Title: Homo sapiens PMM2, Phosphomannomutase 2 [O15305] (entries 1 to 263 of 791)

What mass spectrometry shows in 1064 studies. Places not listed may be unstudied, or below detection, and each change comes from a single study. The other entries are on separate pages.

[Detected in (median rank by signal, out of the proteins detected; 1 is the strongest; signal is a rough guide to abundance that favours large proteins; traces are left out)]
  exocrine pancreas [rank 470 of 5800 (2 studies, 420 to 510)]
  articular chondrocytes [rank 570 of 7200 (1 study)]
  MCF7 and T47D cells [rank 600 of 7400 (1 study)]
  VL-17A cells [rank 660 of 6100 (1 study)]
  prostate cancer organoids [rank 720 of 7100 (1 study)]
  intrahepatic cholangiocarcinoma cell lines [rank 450 of 2700 (1 study)]
  LS1034 cells [rank 810 of 7900 (1 study)]
  jejunal enterocytes [rank 720 of 6200 (1 study)]
  RERF-LC-KJ cells [rank 540 of 3300 (1 study)]
  MDA-MB-415 cells [rank 620 of 4000 (1 study)]
  head and neck squamous cell carcinoma tumor [rank 960 of 9200 (1 study)]
  lymphoma cell lines [rank 960 of 9100 (1 study)]
  HT-29 cells [rank 910 of 7500 (5 studies, 750 to 2400)]
  ABC-1 cells [rank 610 of 3300 (1 study)]
  liver endothelial cells [rank 970 of 8400 (1 study)]
  liver spheroids [rank 820 of 5900 (1 study)]
  lung endothelial cells [rank 980 of 8500 (1 study)]
  blood outgrowth endothelial cells [rank 990 of 8300 (1 study)]
  endothelial colony forming cells [rank 1000 of 8300 (1 study)]
  brain endothelial cells [rank 1000 of 8500 (1 study)]
  A549-hACE2 cells (Homo sapiens with Severe acute respiratory syndrome coronavirus 2) [rank 940 of 6700 (1 study)]
  kidney endothelial cells [rank 1100 of 8500 (1 study)]
  A549-hACE2 cells [rank 960 of 6700 (1 study)]
  patient-derived tumoroids [rank 960 of 6600 (1 study)]
  jejunal mucosa [rank 950 of 6400 (1 study)]
  A549 cells (Homo sapiens with Influenza B virus) [rank 870 of 5300 (1 study)]
  A549 cells (Homo sapiens with Influenza A virus) [rank 1000 of 7100 (4 studies, 610 to 1800)]
  mesangial cells [rank 990 of 6800 (1 study)]
  kidney tubular epithelial cells [rank 1200 of 9200 (1 study)]
  A549 cells (Homo sapiens with Simian adenovirus Y25 with Severe acute respiratory syndrome coronavirus 2) [rank 980 of 6400 (1 study)]
  pancreas [rank 740 of 3600 (6 studies, 220 to 1300)]
  KMS-34 cells [rank 840 of 4700 (1 study)]
  mammary epithelial and breast cancer cell lines [rank 820 of 4300 (1 study)]
  OECM-1 cells [rank 1000 of 6700 (1 study)]
  A431 cells [rank 990 of 6200 (4 studies, 590 to 2800)]
  KURAMOCHI cells [rank 900 of 5100 (1 study)]
  HepAD38 cells [rank 840 of 4400 (1 study)]
  A549 cells [rank 1000 of 6200 (31 studies, middle half 690 to 1200)]
  skin-derived mast cells [rank 810 of 4100 (1 study)]
  HaCaT cells (Homo sapiens with Human alphaherpesvirus 1) [rank 970 of 5800 (1 study)]
  Panc-1 cells [rank 980 of 5900 (7 studies, 740 to 1800)]
  LN-18 cells [rank 610 of 2300 (1 study)]
  tear fluid [rank 670 of 2700 (6 studies, 260 to 950)]
  coronary artery endothelial cells [rank 890 of 4800 (2 studies, 730 to 1100)]
  pancreatic ductal adenocarcinoma xenograft (Homo sapiens with Mus musculus) [rank 680 of 2800 (1 study)]
  OPM-2 cells [rank 1200 of 8100 (1 study)]
  KM12C cells [rank 1100 of 6800 (1 study)]
  SW1463 cells [rank 1200 of 8600 (1 study)]
  aortic endothelial cells [rank 1000 of 6100 (2 studies, 830 to 1300)]
  cancer-associated fibroblasts [rank 1100 of 6700 (2 studies, 1000 to 1200)]
  RPMI-8226 cells [rank 1100 of 6200 (2 studies, 520 to 1600)]
  cardiac endothelial cells [rank 1200 of 8400 (1 study)]
  placenta barrier model [rank 1100 of 7000 (1 study)]
  liver metastasis [rank 1200 of 7000 (1 study)]
  jejunal enteroids [rank 1100 of 6700 (1 study)]
  LP-1 cells [rank 1200 of 8100 (1 study)]
  WM239A cells [rank 1200 of 7200 (1 study)]
  colorectal adenoma [rank 1000 of 5200 (2 studies, 1000 to 1100)]
  AsPC-1 cells [rank 910 of 4000 (3 studies, 740 to 1000)]
  SNU-C5 cells (Homo sapiens with Escherichia coli) [rank 1400 of 9100 (1 study)]
  cartilage chondrocytes [rank 820 of 3100 (1 study)]
  fibroblasts (Homo sapiens with human cytomegalovirus) [rank 1200 of 6600 (1 study)]
  SNU-C5 cells [rank 1300 of 8000 (1 study)]
  Flp-In 293 cells [rank 1300 of 7700 (1 study)]
  lentoid bodies [rank 1400 of 8700 (1 study)]
  colon goblet cells [rank 1200 of 6800 (1 study)]
  colorectal cancer organoids [rank 1200 of 6200 (3 studies, 540 to 1800)]
  GP2d cells [rank 1200 of 6200 (1 study)]
  SK-MEL-147 cells [rank 1400 of 8000 (1 study)]
  MM.1S cells [rank 1200 of 5600 (8 studies, middle half 750 to 1700)]
  tear fluid and conjunctival cells [rank 520 of 1100 (1 study)]
  kidney cortex [rank 940 of 3600 (2 studies, 110 to 1800)]
  A375R cells [rank 1200 of 5600 (1 study)]
  SK-MEL-2 cells [rank 1300 of 6600 (1 study)]
  stem cell-derived cerebral organoids [rank 1200 of 5600 (1 study)]
  KM12SM cells [rank 1300 of 6700 (1 study)]
  ileum [rank 940 of 3500 (1 study)]
  A-498 cells [rank 1200 of 5300 (2 studies, 1100 to 1300)]
  Huh-7 Lunet cells [rank 830 of 2700 (1 study)]
  SW48 cells [rank 940 of 3400 (1 study)]
  transplanted colon organoids [rank 1100 of 4700 (1 study)]
  trophectoderm-like cells [rank 1500 of 8600 (1 study)]
  skin organoid epidermis [rank 1400 of 7100 (1 study)]
  HepG2 cells [rank 1300 of 5800 (21 studies, middle half 890 to 1800)]
  OCI-Ly1 cells [rank 1500 of 7900 (1 study)]
  HUVEC [rank 1300 of 6500 (5 studies, 880 to 1700)]
  choroid plexus organoids [rank 1300 of 6300 (1 study)]
  primary hepatocytes [rank 1200 of 4900 (3 studies, 1100 to 1500)]
  pancreatic tumor [rank 1500 of 8200 (2 studies, 1200 to 1800)]
  BT-474 cells [rank 1300 of 5800 (4 studies, 650 to 2600)]
  MRC-5 cells (Homo sapiens with Simian adenovirus Y25 with Severe acute respiratory syndrome coronavirus 2) [rank 1300 of 5900 (1 study)]
  SH-SY5Y cells [rank 1400 of 7300 (14 studies, middle half 1300 to 2000)]
  MD55A3 cells [rank 1500 of 7700 (1 study)]
  HFFF-TERT fibroblasts (Homo sapiens with Vaccinia virus) [rank 1400 of 6900 (2 studies, 1100 to 1700)]
  AC16 cells (Homo sapiens with Severe acute respiratory syndrome coronavirus 2) [rank 1100 of 4400 (1 study)]
  A431/CCKBR cells [rank 1000 of 3500 (1 study)]
  HFFF-TERT fibroblasts [rank 1400 of 6900 (2 studies, 1100 to 1700)]
  BT-549 cells [rank 1300 of 5900 (4 studies, 510 to 3300)]
  pancreatic islets [rank 1200 of 4700 (3 studies, 870 to 1600)]
  U1 cells (Homo sapiens with Human immunodeficiency virus 1) [rank 1400 of 6400 (1 study)]
  SK-N-SH cells (Homo sapiens with Severe acute respiratory syndrome coronavirus 2) [rank 1200 of 4600 (1 study)]
  A375 cells [rank 1300 of 5800 (15 studies, middle half 1200 to 1600)]
  BLM cells [rank 1500 of 7700 (1 study)]
  PSN1 cells [rank 1600 of 8900 (1 study)]
  esophagus [rank 1300 of 5800 (3 studies, 1300 to 2000)]
  H441 cells [rank 1500 of 7700 (2 studies, 1500 to 1600)]
  lung tumor [rank 1300 of 5700 (4 studies, 640 to 2500)]
  iPSC-derived microglia [rank 1400 of 6700 (2 studies, 1200 to 1700)]
  glioblastoma cells [rank 1500 of 7200 (3 studies, 840 to 2400)]
  dermal fibroblasts [rank 1300 of 5700 (9 studies, middle half 1200 to 1700)]
  cholangiocytes [rank 1500 of 7500 (1 study)]
  nasal epithelium ALI culture (Homo sapiens with Severe acute respiratory syndrome coronavirus 2) [rank 1200 of 4300 (1 study)]
  A549-ACE2 cells [rank 1300 of 5700 (3 studies, 1000 to 2000)]
  PANC-1 and stellate cell co-culture [rank 830 of 2200 (1 study)]
  breast tumor [rank 1200 of 4400 (6 studies, 530 to 2100)]
  nasal epithelium ALI culture [rank 1200 of 4300 (1 study)]
  MCF7 cells [rank 1200 of 4600 (30 studies, middle half 990 to 1600)]
  synovial fibroblasts [rank 1400 of 6000 (1 study)]
  LNCaP cells [rank 1400 of 6100 (6 studies, 1200 to 1900)]
  sperm [rank 1200 of 4500 (6 studies, 1000 to 1800)]
  LS180 cells [rank 1900 of 11000 (1 study)]
  pluripotent stem cells [rank 1400 of 5600 (1 study)]
  luminal progenitor cells [rank 1400 of 5800 (1 study)]
  AGS cells [rank 1300 of 5300 (3 studies, 1100 to 1300)]
  ovarian tumor [rank 1500 of 7300 (3 studies, 1500 to 2600)]
  OKF6/TERT1 cells [rank 1200 of 4100 (1 study)]
  HFFF2 cells (Homo sapiens with Human betaherpesvirus 5) [rank 1500 of 6800 (1 study)]
  pheochromocytoma cells [rank 1100 of 3600 (1 study)]
  Hs68 cells [rank 620 of 1200 (1 study)]
  colon [rank 1200 of 4400 (6 studies, 1000 to 2300)]
  iPSC-derived astrocytes (Homo sapiens with JC polyomavirus) [rank 1600 of 7600 (1 study)]
  HCT-15 cells [rank 1400 of 5900 (2 studies, 1200 to 1600)]
  mature monocyte-derived dendritic cells [rank 1100 of 3800 (1 study)]
  EGI-1 cells [rank 1400 of 5800 (1 study)]
  HCC1937 cells [rank 1200 of 4100 (1 study)]
  peripheral blood mononuclear cells [rank 1400 of 5900 (5 studies, 1300 to 1700)]
  NALM-6 cells [rank 1700 of 8100 (1 study)]
  nasal mucosa [rank 1200 of 4000 (1 study)]
  HFFF2 cells [rank 1500 of 6700 (1 study)]
  A549-ACE2 cells (Homo sapiens with Severe acute respiratory syndrome coronavirus 2) [rank 1400 of 5700 (3 studies, 870 to 1900)]
  monocyte-derived mature dendritic cells [rank 1200 of 3900 (1 study)]
  intestinal organoid monolayers (Homo sapiens with microbial community) [rank 1500 of 6300 (1 study)]
  gingival fibroblasts (Homo sapiens with Human alphaherpesvirus 1) [rank 1400 of 5200 (1 study)]
  CD4+CCR6+ T cells [rank 1300 of 5000 (1 study)]
  NUGC cells [rank 890 of 2200 (1 study)]
  lung adenocarcinoma cells [rank 1600 of 7100 (2 studies, 1500 to 1700)]
  A549-ACE2 cells (Homo sapiens with Severe acute respiratory syndrome-related coronavirus) [rank 1400 of 5700 (1 study)]
  HK-2 cells (Homo sapiens with Severe acute respiratory syndrome coronavirus 2) [rank 1200 of 4300 (1 study)]
  pancreatic stellate cells [rank 990 of 2800 (2 studies, 550 to 1400)]
  EA.hy926 cells [rank 1700 of 7900 (2 studies, 1100 to 2200)]
  DLD-1 cells [rank 1300 of 4600 (7 studies, 870 to 2500)]
  MCF10A cells [rank 1500 of 6000 (8 studies, middle half 1100 to 2200)]
  HEK293A cells [rank 1300 of 4400 (1 study)]
  NCI-H1975 cells [rank 1400 of 5500 (2 studies)]
  SW1990 cells [rank 1600 of 7000 (1 study)]
  dermal lymphatic endothelial cells [rank 1300 of 4600 (1 study)]
  GSC456 glioblastoma stem cells [rank 1600 of 7000 (1 study)]
  iPSC-derived macrophages [rank 1300 of 4500 (4 studies, 770 to 2000)]
  SeAx cells [rank 1100 of 3500 (1 study)]
  aortic valve [rank 1200 of 3800 (1 study)]
  Caki-2 cells [rank 1100 of 3300 (1 study)]
  mesenchymal stem cells [rank 1500 of 6300 (3 studies, 1300 to 1700)]
  mature monocyte-derived dendritic cells (Homo sapiens with human herpesvirus 2) [rank 1200 of 3800 (1 study)]
  iPSC-derived endothelial cells [rank 1600 of 6700 (1 study)]
  umbilical vein endothelial cells [rank 1500 of 5600 (4 studies, 940 to 2400)]
  WI-38 cells [rank 980 of 2500 (1 study)]
  honeycomb cyst airway [rank 1200 of 3500 (1 study)]
  monocyte-derived mature dendritic cells (Homo sapiens with Human alphaherpesvirus 2) [rank 1200 of 3900 (1 study)]
  IGROV1 cells [rank 1400 of 5200 (1 study)]
  foreskin fibroblasts [rank 1400 of 4900 (2 studies, 990 to 1800)]
  Calu-3 cells (Homo sapiens with Severe acute respiratory syndrome coronavirus 2) [rank 1700 of 7400 (4 studies, 920 to 2800)]
  HUVEC-CS cells [rank 1500 of 5900 (1 study)]
  Caco-2 cells (Homo sapiens with Severe acute respiratory syndrome coronavirus 2) [rank 1400 of 5100 (4 studies, 1000 to 2700)]
  pancreatic stroma [rank 890 of 2000 (1 study)]
  SQ20B cells [rank 1100 of 3200 (1 study)]
  coronary artery smooth muscle cells [rank 1200 of 3800 (1 study)]
  microglia [rank 1700 of 7200 (1 study)]
  RC-K8 cells [rank 1800 of 7800 (1 study)]
  ES-2 cells [rank 1400 of 4800 (1 study)]
  prostate cancer cells [rank 1800 of 8400 (2 studies, 1200 to 2500)]
  urothelial tumoroids [rank 1200 of 3800 (1 study)]
  HL-60 cells [rank 1500 of 5400 (5 studies, 1100 to 2200)]
  A549 cells (Homo sapiens with Severe acute respiratory syndrome coronavirus 2) [rank 1300 of 4100 (4 studies, 1200 to 1600)]
  1BR3-hTERT cells [rank 1700 of 7400 (1 study)]
  N/TERT keratinocytes [rank 1400 of 4700 (1 study)]
  SNU-387 cells [rank 1600 of 6300 (2 studies, 1300 to 1900)]
  NCI-H292 cells [rank 920 of 2000 (1 study)]
  blood [rank 1200 of 3400 (1 study)]
  urothelial tumor cells [rank 1200 of 3700 (1 study)]
  THP-1 macrophages (Homo sapiens with Vaccinia virus) [rank 1700 of 7200 (1 study)]
  tumor interstitial fluid [rank 970 of 2200 (1 study)]
  RCC4 cells [rank 1600 of 6300 (1 study)]
  MV4-11 cells [rank 1700 of 6700 (5 studies, 1500 to 2400)]
  bone marrow plasma cells [rank 1400 of 4900 (2 studies, 1000 to 1900)]
  skeletal muscle myotubes [rank 1200 of 3400 (2 studies, 610 to 1800)]
  midbrain organoids [rank 1600 of 6300 (1 study)]
  LX-2 cells [rank 1800 of 7300 (2 studies, 1400 to 2100)]
  HLE-B3 cells [rank 1400 of 4600 (1 study)]
  HaCaT cells [rank 1600 of 5800 (5 studies, 980 to 1800)]
  HCCLM3 cells [rank 1600 of 5800 (1 study)]
  monocyte-derived mature dendritic cells (Homo sapiens with Human alphaherpesvirus 1) [rank 1300 of 3900 (1 study)]
  NIH:OVCAR-3 cells [rank 1500 of 4900 (1 study)]
  embryoid bodies [rank 1800 of 7200 (1 study)]
  Jurkat cells [rank 1700 of 6500 (15 studies, middle half 1400 to 1900)]
  iPSC-derived cardiomyocytes [rank 1600 of 6100 (6 studies, 1300 to 2800)]
  SD-1 cells [rank 1600 of 5700 (1 study)]
  MEL202 R625G-DEG cells [rank 1900 of 7900 (1 study)]
  keratinocytes [rank 1300 of 4000 (5 studies, 970 to 1900)]
  pancreatic duct-like organoids [rank 1500 of 5200 (2 studies, 1300 to 1700)]
  SK-MEL-28 cells [rank 2200 of 11000 (1 study)]
  bone marrow mesenchymal progenitor cells [rank 1200 of 3500 (1 study)]
  SW620 cells [rank 1700 of 6700 (4 studies, 1500 to 2100)]
  Caco-2 cells [rank 1500 of 4900 (6 studies, 820 to 2800)]
  stratum corneum [rank 1300 of 3500 (1 study)]
  A2780 cells [rank 1700 of 6100 (4 studies, 1400 to 2100)]
  trophoblast stem cells [rank 1500 of 5200 (2 studies, 1000 to 2000)]
  THP-1 macrophages [rank 1600 of 5500 (7 studies, 1100 to 2400)]
  cervical squamous cell carcinoma cells [rank 1700 of 6300 (1 study)]
  liver [rank 1500 of 4700 (20 studies, middle half 1300 to 1700)]
  SK-BR-3 cells [rank 1600 of 5600 (3 studies, 390 to 2300)]
  HAP1 cells [rank 1800 of 7100 (10 studies, middle half 1600 to 2100)]
  colon cancer cells [rank 1700 of 6100 (1 study)]
  1321N1 cells [rank 2200 of 11000 (1 study)]
  HGEK-16 gingival keratinocytes (Homo sapiens with Aggregatibacter aphrophilus) [rank 1200 of 3300 (1 study)]
  gastric cancer cell lines [rank 1900 of 7500 (1 study)]
  rectal cancer [rank 1400 of 4000 (1 study)]
  semen [rank 910 of 1800 (1 study)]
  gingival crevicular fluid (Homo sapiens with microbial community) [rank 1100 of 2500 (1 study)]
  HGEK-16 gingival keratinocytes (Homo sapiens with Aggregatibacter actinomycetemcomitans) [rank 1200 of 3300 (1 study)]
  JHOC-5 cells [rank 1800 of 6900 (2 studies, 1400 to 2200)]
  HCT116 cells [rank 1600 of 5800 (27 studies, middle half 1400 to 1900)]
  hTERT RPE-1 cells [rank 1800 of 7100 (3 studies, 1700 to 2200)]
  Huh7 cells (Homo sapiens with Severe acute respiratory syndrome coronavirus 2) [rank 1700 of 5900 (2 studies, 880 to 2500)]
  monocyte-derived macrophages [rank 1600 of 5700 (7 studies, 1000 to 3700)]
  intestine [rank 1000 of 2200 (1 study)]
  OE19 cells [rank 1200 of 3200 (1 study)]
  QBI-293 cells [rank 1800 of 7000 (1 study)]
  NBL-S cells [rank 1400 of 3900 (1 study)]
  anus [rank 1100 of 2600 (1 study)]
  cultured adipocytes [rank 1700 of 6000 (1 study)]
  cancer cell lines [rank 1800 of 6900 (2 studies, 1300 to 2400)]
  BT-20 cells [rank 1700 of 6000 (2 studies, 990 to 2400)]
  iPSC-derived dopaminergic neurons [rank 2000 of 8800 (1 study)]
  ACHN cells [rank 1300 of 3400 (1 study)]
  T2 cells [rank 1500 of 4700 (1 study)]
  RKO cells [rank 1600 of 5600 (8 studies, middle half 1500 to 2000)]
  MFM223 and MDA-MB-231 cells [rank 1800 of 6900 (1 study)]
  AML cells [rank 1700 of 5800 (4 studies, 920 to 3000)]
  ovarian clear cell carcinoma cells [rank 1700 of 6100 (1 study)]
  HGEK-16 gingival keratinocytes (Homo sapiens with Aggregatibacter aphrophilus with Aggregatibacter actinomycetemcomitans) [rank 1300 of 3300 (1 study)]
  HFF-1 cells [rank 1500 of 4700 (4 studies, 1300 to 2200)]
  blood platelets [rank 1200 of 3000 (2 studies)]
  HEK293 Flp-In cells [rank 2000 of 8400 (1 study)]
  intestinal epithelial cell monolayers [rank 1600 of 5500 (1 study)]
  iPSC-derived astrocytes [rank 1800 of 6900 (2 studies, 1500 to 2200)]
  brain microvascular endothelial cells [rank 1500 of 4900 (5 studies, 1000 to 2100)]
  Merkel cell carcinoma xenograft tumor (Homo sapiens with Mus musculus) [rank 2300 of 11000 (1 study)]
  HBEC3-KT cells [rank 1500 of 4600 (1 study)]
  SW480 cells [rank 1900 of 6900 (7 studies, 1400 to 2700)]
  leukemic stem/progenitor cells [rank 2000 of 7800 (1 study)]
  OCI-AML2 cells [rank 1600 of 5200 (2 studies, 1200 to 2000)]
  enteroids [rank 1800 of 6300 (1 study)]
  colorectal tumor [rank 1400 of 4000 (5 studies, 740 to 2600)]